# 26S proteasome regulatory subunit 6B (Psmc4), Rattus norvegicus [Q63570]

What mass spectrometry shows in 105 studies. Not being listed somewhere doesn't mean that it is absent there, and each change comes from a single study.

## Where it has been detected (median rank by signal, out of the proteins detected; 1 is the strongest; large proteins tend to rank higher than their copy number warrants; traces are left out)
- spermatids; no. 240 of 4200 (1 study)
- spermatocytes; no. 310 of 4300 (1 study)
- RCS cells; no. 310 of 3400 (1 study)
- heart primordium; no. 490 of 7200 (1 study)
- INS-1 cells; no. 420 of 5000 (1 study)
- left atrium; no. 470 of 5600 (1 study)
- visual cortex; no. 280 of 1900 (1 study)
- right atrium; no. 480 of 5700 (1 study)
- primitive heart tube; no. 550 of 7100 (1 study)
- INS-1E cells; no. 570 of 6300 (2 studies, 520 to 620)
- cardiomyocyte-neuron co-culture; no. 360 of 2500 (1 study)
- left ventricle; no. 540 of 5400 (1 study)
- oligodendrocyte precursor cells; no. 430 of 3400 (1 study)
- PC12 cells; no. 460 of 3600 (3 studies, 320 to 770)
- cultured neuronal cells; no. 610 of 6300 (1 study)
- ovary; no. 380 of 2400 (1 study)
- thymus; no. 490 of 3800 (1 study)
- Sertoli cells; no. 530 of 4400 (1 study)
- atrial cardiomyocytes; no. 540 of 4400 (1 study)
- right ventricle; no. 600 of 5300 (1 study)
- INS-1 832/13 cells; no. 470 of 3200 (1 study)
- cardiac fibroblasts; no. 450 of 2800 (1 study)
- astrocytes; no. 520 of 3700 (1 study)
- NR8383 cells; no. 530 of 3700 (2 studies, 430 to 630)
- cortical neurons; no. 530 of 3300 (2 studies, 490 to 560)
- heart ventricle; no. 420 of 2100 (1 study)
- cardiomyocytes; no. 550 of 3500 (4 studies, 360 to 750)
- neurointermediate lobe of pituitary; no. 800 of 7400 (2 studies, 750 to 860)
- NR8383 macrophages; no. 360 of 1300 (1 study)
- lung; no. 820 of 5100 (3 studies, 580 to 1200)
- ependymal cells; no. 390 of 1100 (1 study)
- testis; no. 640 of 3000 (4 studies, 550 to 820)
- prostate; no. 740 of 3900 (1 study)
- bone marrow mesenchymal stromal cells; no. 1100 of 7300 (1 study)
- spinal dorsal horn; no. 520 of 1700 (1 study)
- hippocampus; no. 840 of 4200 (10 studies, middle half 730 to 970)
- spleen; no. 670 of 2600 (1 study)
- neocortex; no. 810 of 3300 (1 study)
- liver; no. 830 of 3300 (13 studies, middle half 700 to 870)
- kidney; no. 950 of 4000 (6 studies, 780 to 1300)
- cerebellum molecular layer; no. 1100 of 5100 (1 study)
- cerebellar white matter; no. 1100 of 4900 (1 study)
- heart left ventricle; no. 920 of 3300 (4 studies, 660 to 1100)
- C6 cells; no. 590 of 1300 (1 study)
- heart; no. 890 of 3100 (12 studies, middle half 660 to 1000)
- skeletal muscle; no. 820 of 2600 (2 studies, 640 to 1000)
- lateral septum; no. 1000 of 3800 (1 study)
- frontal cortex; no. 1300 of 5800 (2 studies, 1000 to 1600)
- brain; no. 980 of 3200 (9 studies, middle half 820 to 1100)
- medial amygdala; no. 1200 of 4500 (1 study)
- glomerulus; no. 1400 of 6200 (1 study)
- kidney tubules; no. 1400 of 5900 (1 study)
- trigeminal ganglion; no. 1300 of 4800 (1 study)
- nucleus accumbens; no. 1500 of 5900 (2 studies, 980 to 2000)
- muscle; no. 760 of 1400 (1 study)
- primary hepatocytes; no. 970 of 2200 (1 study)
- plantaris muscle; no. 720 of 1100 (1 study)
- medial prefrontal cortex; no. 1500 of 4500 (1 study)
- cochlea; no. 1000 of 2000 (1 study)
- blood; no. 880 of 1400 (1 study)
- biotube graft; no. 1000 of 1600 (1 study)
- spinal cord; no. 2000 of 5500 (4 studies, 900 to 4200)
- cerebral cortex; no. 1800 of 3900 (1 study)
- submandibular gland; no. 2100 of 4700 (1 study)

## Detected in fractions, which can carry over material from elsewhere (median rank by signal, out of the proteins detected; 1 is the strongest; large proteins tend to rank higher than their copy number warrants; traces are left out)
- brain, synaptic vesicles; no. 240 of 3200 (1 study)
- INS-1E cells, cytoplasm; no. 420 of 6800 (1 study)
- liver, microsomes; no. 380 of 5400 (1 study)
- L6 myoblasts, membranes; no. 550 of 6200 (1 study)
- cultured neurons, membranes; no. 360 of 2300 (1 study)
- INS-1E cells, membranes; no. 1000 of 9300 (1 study)
- PC12 cells, culture medium; no. 540 of 1900 (1 study)
- frontal cortex, synaptosomes; no. 1900 of 6700 (1 study)
- INS-1E cells, nucleus; no. 2700 of 9300 (1 study)

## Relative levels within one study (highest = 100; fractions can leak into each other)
- fractions of INS-1E cells: cytoplasm 100, whole 47, membranes 25, nucleus 8

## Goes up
- membrane-enriched fraction of rat L6 myoblast cell line differentiated into myotubes | 7-day myotubes vs undifferentiated myoblasts | 1.4x (n=3)

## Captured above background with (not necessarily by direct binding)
- anti-AKAP2 immunoprecipitations from primary rat cardiac fibroblasts | AKAP2 immunoprecipitation vs control IgG | 2.9x (n=3)
- streptavidin pull-downs from adult rat cardiomyocytes expressing Cavβ2b-V5-APEX2, treated with biotin-phenol | biotinylated (+H2O2) vs non-activated (-H2O2) Cavβ2b-APEX2 pull-down | quantified only in with H2O2 (n=3)
- RFP-Trap pull-downs from neonatal rat ventricular myocytes | PDE3A1-mCherry pull-down vs mCherry alone | 130x (n=3)

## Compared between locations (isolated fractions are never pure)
- Rattus norvegicus INS-1E cells | cytoplasm vs total lysate | 1.6x higher (n=3)
- Rattus norvegicus INS-1E cells | membrane fraction vs total lysate | 2.2x lower (n=3)
- Rattus norvegicus INS-1E cells | nucleus vs total lysate | 6.6x lower (n=3)
- Rattus norvegicus | testis vs liver, both fresh frozen | 1.5x higher (n=4)
- Rattus norvegicus | testis vs kidney | 1.6x higher (n=4)

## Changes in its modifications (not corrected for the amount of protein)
- S21 and/or T25 phosphorylation (Q63570): differentiated rat L6 myotubes | aripiprazole vs untreated | quantified only in aripiprazole (n=4)